# HexCer 16:1;O2/24:0

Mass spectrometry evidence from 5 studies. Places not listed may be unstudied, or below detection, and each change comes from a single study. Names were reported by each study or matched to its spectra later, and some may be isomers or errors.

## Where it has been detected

* blood plasma (Homo sapiens) — 2 studies
* feces (Homo sapiens) — 1 study
* HT-1080 cells (Homo sapiens) — 1 study
* blood plasma (Mus musculus) — 1 study

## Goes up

* dnPI3K transgene (heterozygous) vs non-transgenic, females, in atria of approximately 20-week-old female FVB/N mice: 2.2x (n=10)

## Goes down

* streptozotocin-induced diabetes (16 weeks) vs non-diabetic vehicle, in blood plasma of adult male FVB/NJ mice: 1.7x (n=6)
* caPI3K transgene (homozygous) vs non-transgenic, females, in ventricles of approximately 20-week-old female FVB/N mice: 1.7x (n=12)